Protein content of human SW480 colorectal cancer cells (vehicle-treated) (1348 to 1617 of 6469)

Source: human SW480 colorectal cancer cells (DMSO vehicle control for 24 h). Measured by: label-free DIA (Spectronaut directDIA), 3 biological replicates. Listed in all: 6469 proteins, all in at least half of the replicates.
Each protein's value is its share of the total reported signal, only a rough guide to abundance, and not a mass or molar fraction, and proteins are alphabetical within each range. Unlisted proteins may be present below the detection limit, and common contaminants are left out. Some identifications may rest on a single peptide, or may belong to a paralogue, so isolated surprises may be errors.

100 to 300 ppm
ATP-dependent translocase ABCB1 (ABCB1) [P08183]; Long-chain-fatty-acid--CoA ligase 4 (ACSL4) [O60488]; Actin filament-associated protein 1-like 2 (AFAP1L2) [Q8N4X5]; Delta-1-pyrroline-5-carboxylate dehydrogenase, mitochondrial (ALDH4A1) [P30038]; AP-2 complex subunit alpha-1 (AP2A1) [O95782]; AP-2 complex subunit sigma (AP2S1) [P53680]; AP-3 complex subunit beta-1 (AP3B1) [O00203]; ADP-ribosylation factor-like protein 8B (ARL8B) [Q9NVJ2]; V-type proton ATPase subunit d 1 (ATP6V0D1) [P61421]; Branched-chain-amino-acid aminotransferase, mitochondrial (BCAT2) [O15382]; Flavin reductase (NADPH) (BLVRB) [P30043]; Calcium-regulated heat-stable protein 1 (CARHSP1) [Q9Y2V2]; Cell division control protein 6 homolog (CDC6) [Q99741]; Cyclin-dependent kinase 2 (CDK2) [P24941]; Protein CDV3 homolog (CDV3) [Q9UKY7]; CCR4-NOT transcription complex subunit 1 (CNOT1) [A5YKK6]; Contactin-associated protein 1 (CNTNAP1) [P78357]; Adapter molecule crk (CRK) [P46108]; Cytochrome c (CYCS) [P99999]; Deoxyribose-phosphate aldolase (DERA) [Q9Y315]; Disks large-associated protein 4 (DLGAP4) [Q9Y2H0]; Probable rRNA-processing protein EBP2 (EBNA1BP2) [Q99848]; Proteasome adapter and scaffold protein ECM29 (ECPAS) [Q5VYK3]; Endoplasmic reticulum-Golgi intermediate compartment protein 2 (ERGIC2) [Q96RQ1]; N-acetylglucosamine-6-sulfatase (GNS) [P15586]; Glycogen [starch] synthase, muscle (GYS1) [P13807]; HLA class I histocompatibility antigen, A alpha chain (HLA-A) [P04439].
Heat shock 70 kDa protein 4L (HSPA4L) [O95757]; Inhibitor of nuclear factor kappa-B kinase-interacting protein (IKBIP) [Q70UQ0]; KIF-binding protein (KIFBP) [Q96EK5]; Large ribosomal subunit protein mL53 (MRPL53) [Q96EL3]; Condensin complex subunit 2 (NCAPH) [Q15003]; Nuclear cap-binding protein subunit 3 (NCBP3) [Q53F19]; NADH dehydrogenase [ubiquinone] 1 beta subcomplex subunit 4 (NDUFB4) [O95168]; Neurolysin, mitochondrial (NLN) [Q9BYT8]; Nucleolar protein 10 (NOL10) [Q9BSC4]; Nuclear pore complex protein Nup107 (NUP107) [P57740]; InaD-like protein (PATJ) [A0A2R8Y549]; Pyridoxal phosphate homeostasis protein (PLPBP) [O94903]; Phosphomannomutase 2 (PMM2) [O15305]; Prolyl endopeptidase (PREP) [P48147]; 26S proteasome non-ATPase regulatory subunit 9 (PSMD9) [O00233]; Nicotinate-nucleotide pyrophosphorylase [carboxylating] (QPRT) [Q15274]; RNA-binding protein 4 (RBM4) [Q9BWF3]; Man(5)GlcNAc(2)-PP-dolichol translocation protein RFT1 (RFT1) [Q96AA3]; RNA polymerase II-associated protein 3 (RPAP3) [Q9H6T3]; Large ribosomal subunit protein eL37 (RPL37) [P61927]; Large ribosomal subunit protein eL39 (RPL39/RPL39P5) [P62891]; RNA transcription, translation and transport factor protein (RTRAF) [Q9Y224]; Septin-10 (SEPTIN10) [Q9P0V9]; Endophilin-B2 (SH3GLB2) [Q9NR46]; Monocarboxylate transporter 4 (SLC16A3) [O15427]; SWI/SNF-related matrix-associated actin-dependent regulator of chromatin subfamily A member 4 (SMARCA4) [P51532]; Serine/arginine-rich splicing factor 11 (SRSF11) [Q05519].
Syntaxin-7 (STX7) [O15400]; TBC1 domain family member 2A (TBC1D2) [Q9BYX2]; Thimet oligopeptidase (THOP1) [P52888]; Tubulin beta-3 chain (TUBB3) [Q13509]; WD repeat-containing protein 36 (WDR36) [Q8NI36]; Tyrosine--tRNA ligase, mitochondrial (YARS2) [Q9Y2Z4]; Zyxin (ZYX) [Q15942].

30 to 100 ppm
Cytoplasmic aconitate hydratase (ACO1) [P21399]; Acyl-coenzyme A thioesterase 13 (ACOT13) [Q9NPJ3]; Long-chain-fatty-acid--CoA ligase 1 (ACSL1) [P33121]; Actin, cytoplasmic 2 (ACTG1) [I3L4N8]; Acylphosphatase (ACYP1) [G3V2U7]; Alcohol dehydrogenase class-3 (ADH5) [P11766]; Acylglycerol kinase, mitochondrial (AGK) [Q53H12]; Aldehyde dehydrogenase family 16 member A1 (ALDH16A1) [Q8IZ83]; AP-2 complex subunit mu (AP2M1) [Q96CW1]; AP-3 complex subunit delta-1 (AP3D1) [O14617]; DCC-interacting protein 13-alpha (APPL1) [Q9UKG1]; RNA helicase aquarius (AQR) [O60306]; ADP-ribosylation factor 5 (ARF5) [P84085]; ADP-ribosylation factor-like protein 6-interacting protein 4 (ARL6IP4) [Q66PJ3]; ADP-ribosylation factor-like protein 8A (ARL8A) [Q96BM9]; Actin-related protein 2/3 complex subunit 1A (ARPC1A) [Q92747]; ATPase inhibitor, mitochondrial (ATP5IF1) [Q9UII2]; ATP synthase F(0) complex subunit e, mitochondrial (ATP5ME) [P56385]; ATP synthase F(0) complex subunit g, mitochondrial (ATP5MG) [O75964]; ATP synthase peripheral stalk subunit d, mitochondrial (ATP5PD) [O75947]; BAG family molecular chaperone regulator 2 (BAG2) [O95816]; Apoptosis regulator BAX (BAX) [Q07812].
Basal cell adhesion molecule (BCAM) [P50895]; 2-oxoisovalerate dehydrogenase subunit beta, mitochondrial (BCKDHB) [P21953]; 3'(2'),5'-bisphosphate nucleotidase 1 (BPNT1) [O95861]; Transcription factor BTF3 (BTF3) [P20290]; Bystin (BYSL) [Q13895]; F-actin-capping protein subunit alpha-1 (CAPZA1) [P52907]; Core-binding factor subunit beta (CBFB) [Q13951]; CD151 antigen (CD151) [P48509]; Leukocyte surface antigen CD47 (CD47) [Q08722]; CD9 antigen (CD9) [P21926]; Citron Rho-interacting kinase (CIT) [O14578]; Methylosome subunit pICln (CLNS1A) [P54105]; Cytochrome c oxidase assembly protein COX20, mitochondrial (COX20) [Q5RI15]; Cytochrome c oxidase subunit 6B1 (COX6B1) [P14854]; Cyclic AMP-responsive element-binding protein 1 (CREB1) [P16220]; Tyrosine-protein kinase CSK (CSK) [P41240]; Cleavage stimulation factor subunit 3 (CSTF3) [Q12996]; Collagen triple helix repeat-containing protein 1 (CTHRC1) [Q96CG8]; Cathepsin B (CTSB) [P07858]; Cullin-3 (CUL3) [Q13618]; Lanosterol 14-alpha demethylase (CYP51A1) [Q16850]; Small ribosomal subunit protein mS29 (DAP3) [P51398].
ATP-dependent RNA helicase DDX19A (DDX19A) [Q9NUU7]; Probable ATP-dependent RNA helicase DDX52 (DDX52) [Q9Y2R4]; Probable ATP-dependent RNA helicase DDX56 (DDX56) [Q9NY93]; 7-dehydrocholesterol reductase (DHCR7) [Q9UBM7]; Diablo IAP-binding mitochondrial protein (DIABLO) [Q9NR28]; Protein diaphanous homolog 3 (DIAPH3) [Q9NSV4]; Dedicator of cytokinesis protein 9 (DOCK9) [Q9BZ29]; Dipeptidyl peptidase 2 (DPP7) [Q9UHL4]; Ephrin-B1 (EFNB1) [P98172]; Eukaryotic translation initiation factor 3 subunit M (EIF3M) [Q7L2H7]; ER membrane protein complex subunit 2 (EMC2) [Q15006]; Gamma-enolase (ENO2) [P09104]; Exosome complex component 10 (EXOSC10) [Q01780]; Exosome complex component RRP43 (EXOSC8) [Q96B26]; Constitutive coactivator of PPAR-gamma-like protein 1 (FAM120A) [Q9NZB2]; Protein flightless-1 homolog (FLII) [Q13045]; UDP-glucose 4-epimerase (GALE) [Q14376]; Galactokinase (GALK1) [P51570]; PDZ domain-containing protein GIPC1 (GIPC1) [O14908]; Glia maturation factor beta (GMFB) [P60983]; Mannose-1-phosphate guanylyltransferase regulatory subunit alpha (GMPPA) [Q96IJ6]; Guanine nucleotide-binding protein subunit alpha-11 (GNA11) [P29992].
Eukaryotic peptide chain release factor GTP-binding subunit ERF3A (GSPT1) [P15170]; General transcription factor IIF subunit 1 (GTF2F1) [P35269]; General transcription factor 3C polypeptide 3 (GTF3C3) [Q9Y5Q9]; GTP-binding protein 4 (GTPBP4) [Q9BZE4]; Protein deacetylase HDAC6 (HDAC6) [Q9UBN7]; Hepatoma-derived growth factor-related protein 2 (HDGFL2) [Q7Z4V5]; Beta-hexosaminidase subunit alpha (HEXA) [P06865]; Hexokinase-2 (HK2) [P52789]; Hydroxymethylglutaryl-CoA synthase, cytoplasmic (HMGCS1) [Q01581]; High mobility group nucleosome-binding domain-containing protein 3 (HMGN3) [Q15651]; High mobility group nucleosome-binding domain-containing protein 4 (HMGN4) [O00479]; Heterogeneous nuclear ribonucleoprotein C-like 3 (HNRNPCL3/HNRNPCL1/HNRNPCL4) [B7ZW38]; Hydroxysteroid dehydrogenase-like protein 2 (HSDL2) [Q6YN16]; Heat shock factor protein 1 (HSF1) [Q00613]; Putative heat shock protein HSP 90-beta 4 (HSP90AB4P) [Q58FF6]; 17S U2 SnRNP complex component HTATSF1 (HTATSF1) [O43719]; Isocitrate dehydrogenase [NAD] subunit beta, mitochondrial (IDH3B) [O43837]; Interferon regulatory factor 3 (IRF3) [Q14653]; Isochorismatase domain-containing protein 1 (ISOC1) [Q96CN7]; Integrin alpha-1 (ITGA1) [P56199]; Kinesin-like protein KIF1A (KIF1A) [Q12756]; Kinectin (KTN1) [Q86UP2].
Ragulator complex protein LAMTOR3 (LAMTOR3) [Q9UHA4]; LIM domain and actin-binding protein 1 (LIMA1) [Q9UHB6]; Large subunit GTPase 1 homolog (LSG1) [Q9H089]; Protein LSM14 homolog B (LSM14B) [Q9BX40]; U6 snRNA-associated Sm-like protein LSm6 (LSM6) [P62312]; Lanosterol synthase (LSS) [P48449]; Putative RNA-binding protein Luc7-like 2 (LUC7L2) [Q9Y383]; Melanoma-associated antigen D2 (MAGED2) [Q9UNF1]; Dual specificity mitogen-activated protein kinase kinase 2 (MAP2K2) [P36507]; Mitogen-activated protein kinase 3 (MAPK3) [P27361]; Mitochondrial antiviral-signaling protein (MAVS) [Q7Z434]; 7SK snRNA methylphosphate capping enzyme (MEPCE) [Q7L2J0]; Mortality factor 4-like protein 2 (MORF4L2) [Q15014]; Large ribosomal subunit protein bL12m (MRPL12) [P52815]; Large ribosomal subunit protein uL22m (MRPL22) [Q9NWU5]; Large ribosomal subunit protein mL39 (MRPL39) [Q9NYK5]; Large ribosomal subunit protein mL62 (MRPL58) [Q14197]; Small ribosomal subunit protein uS7m (MRPS7) [Q9Y2R9]; MutS protein homolog 4 (MSH4) [O15457]; ATP synthase F(0) complex subunit a (MT-ATP6) [P00846]; Monofunctional C1-tetrahydrofolate synthase, mitochondrial (MTHFD1L) [Q6UB35]; Exosome RNA helicase MTR4 (MTREX) [P42285].
Myeloid-derived growth factor (MYDGF) [Q969H8]; BOS complex subunit NCLN (NCLN) [Q969V3]; Protein NDRG1 (NDRG1) [Q92597]; NADH dehydrogenase [ubiquinone] flavoprotein 3, mitochondrial (NDUFV3) [P56181]; NIF3-like protein 1 (NIF3L1) [Q9GZT8]; NF-kappa-B-repressing factor (NKRF) [O15226]; Acyl-coenzyme A diphosphatase NUDT19 (NUDT19) [A8MXV4]; Nuclear pore membrane glycoprotein 210 (NUP210) [Q8TEM1]; Nuclear RNA export factor 1 (NXF1) [Q9UBU9]; Opioid growth factor receptor (OGFR) [Q9NZT2]; Polyadenylate-binding protein-interacting protein 1 (PAIP1) [Q9H074]; Protein PALS2 (PALS2) [Q9NZW5]; Bifunctional 3'-phosphoadenosine 5'-phosphosulfate synthase 1 (PAPSS1) [O43252]; PRKC apoptosis WT1 regulator protein (PAWR) [Q96IZ0]; Lymphokine-activated killer T-cell-originated protein kinase (PBK) [Q96KB5]; Pericentriolar material 1 protein (PCM1) [A0A5H1ZRS1]; PDZ and LIM domain protein 1 (PDLIM1) [O00151]; Astrocytic phosphoprotein PEA-15 (PEA15) [Q15121]; Prefoldin subunit 2 (PFDN2) [Q9UHV9]; ATP-dependent 6-phosphofructokinase, liver type (PFKL) [P17858]; Phosphoglycerate kinase 2 (PGK2) [P07205]; 6-phosphogluconolactonase (PGLS) [O95336].
Phosphoglucomutase-1 (PGM1) [P36871]; Pleckstrin homology-like domain family B member 1 (PHLDB1) [Q86UU1]; Phospholipase A-2-activating protein (PLAA) [Q9Y263]; Phosphomevalonate kinase (PMVK) [Q15126]; GDP-fucose protein O-fucosyltransferase 1 (POFUT1) [Q9H488]; Polymerase delta-interacting protein 3 (POLDIP3) [Q9BY77]; DNA polymerase epsilon subunit 3 (POLE3) [Q9NRF9]; DNA-directed RNA polymerases I, II, and III subunit RPABC3 (POLR2H) [P52434]; Phosphopantothenate--cysteine ligase (PPCS) [Q9HAB8]; Peptidyl-prolyl cis-trans isomerase H (PPIH) [O43447]; Protein phosphatase 1B (PPM1B) [O75688]; Protein phosphatase 3 catalytic subunit alpha (PPP3CA) [Q08209]; cAMP-dependent protein kinase catalytic subunit alpha (PRKACA) [P17612]; Poly(U)-binding-splicing factor PUF60 (PUF60) [Q9UHX1]; Ras-related protein Rab-13 (RAB13) [P51153]; Ras-related protein Rab-21 (RAB21) [Q9UL25]; Splicing factor 45 (RBM17) [Q96I25]; RNA-binding protein 5 (RBM5) [P52756]; Oligoribonuclease, mitochondrial (REXO2) [Q9Y3B8]; Telomere-associated protein RIF1 (RIF1) [Q5UIP0]; mRNA cap guanine-N(7) methyltransferase (RNMT) [O43148]; RNA-binding protein with serine-rich domain 1 (RNPS1) [Q15287].
RNA-binding protein RO60 (RO60) [P10155]; Replication protein A 32 kDa subunit (RPA2) [P15927]; Ribosomal protein S6 kinase alpha-3 (RPS6KA3) [P51812]; Ribosomal RNA-processing protein 7 homolog A (RRP7A) [Q9Y3A4]; RUN and FYVE domain-containing protein 1 (RUFY1) [Q96T51]; Phosphatidylinositol-3-phosphatase SAC1 (SACM1L) [Q9NTJ5]; SAP30-binding protein (SAP30BP) [Q9UHR5]; Squamous cell carcinoma antigen recognized by T-cells 3 (SART3) [A0A499FI31]; Secretory carrier-associated membrane protein 3 (SCAMP3) [O14828]; Stearoyl-CoA desaturase (SCD) [O00767]; Protein scribble homolog (SCRIB) [Q14160]; Succinate dehydrogenase [ubiquinone] iron-sulfur subunit, mitochondrial (SDHB) [P21912]; Protein transport protein Sec24C (SEC24C) [P53992]; Nucleoporin SEH1 (SEH1L) [Q96EE3]; Sideroflexin-3 (SFXN3) [Q9BWM7]; S-phase kinase-associated protein 1 (SKP1) [P63208]; Slit homolog 1 protein (SLIT1) [O75093]; Small nuclear ribonucleoprotein F (SNRPF) [P62306]; SNW domain-containing protein 1 (SNW1) [Q13573]; C-Jun-amino-terminal kinase-interacting protein 4 (SPAG9) [O60271]; 28S rRNA (uridine-N(3))-methyltransferase (SPOUT1) [Q5T280]; Signal recognition particle receptor subunit beta (SRPRB) [Q9Y5M8].
Translocon-associated protein subunit alpha (SSR1) [P43307]; Spermatid perinuclear RNA-binding protein (STRBP) [Q96SI9]; Syntaxin-binding protein 6 (STXBP6) [Q8NFX7]; Succinate--CoA ligase [ADP/GDP-forming] subunit alpha, mitochondrial (SUCLG1) [P53597]; Translational activator of cytochrome c oxidase 1 (TACO1) [Q9BSH4]; Tubulin-specific chaperone D (TBCD) [Q9BTW9]; Transducin beta-like protein 2 (TBL2) [Q9Y4P3]; Transcription elongation regulator 1 (TCERG1) [O14776]; THO complex subunit 2 (THOC2) [Q8NI27]; Thymocyte nuclear protein 1 (THYN1) [Q9P016]; Nucleolysin TIAR (TIAL1) [Q01085]; Transducin-like enhancer protein 3 (TLE3) [Q04726]; Transmembrane protein 11, mitochondrial (TMEM11) [P17152]; Porimin (TMEM123) [Q8N131]; Mitochondrial import receptor subunit TOM40 homolog (TOMM40) [O96008]; Torsin-1A-interacting protein 1 (TOR1AIP1) [Q5JTV8]; Tumor protein D53 (TPD52L1) [Q16890]; Tropomyosin alpha-1 chain (TPM1) [P09493]; Tumor susceptibility gene 101 protein (TSG101) [Q99816]; Twinfilin-1 (TWF1) [Q12792]; U2 snRNP-associated SURP motif-containing protein (U2SURP) [O15042]; Ubiquitin carboxyl-terminal hydrolase isozyme L5 (UCHL5) [Q9Y5K5].
Uridine-cytidine kinase 2 (UCK2) [Q9BZX2]; Ubiquitin-fold modifier-conjugating enzyme 1 (UFC1) [Q9Y3C8]; Protein unc-45 homolog A (UNC45A) [Q9H3U1]; Cytochrome b-c1 complex subunit 1, mitochondrial (UQCRC1) [P31930]; Ubiquitin carboxyl-terminal hydrolase 9X (USP9X) [Q93008]; Prefoldin subunit 3 (VBP1) [P61758]; Vacuolar protein sorting-associated protein VTA1 homolog (VTA1) [Q9NP79]; Serine/threonine-protein kinase WNK1 (WNK1) [Q9H4A3]; rRNA N(6)-adenosine-methyltransferase ZCCHC4 (ZCCHC4) [Q9H5U6]; Zinc finger protein 148 (ZNF148) [Q9UQR1]; DBIRD complex subunit ZNF326 (ZNF326) [Q5BKZ1].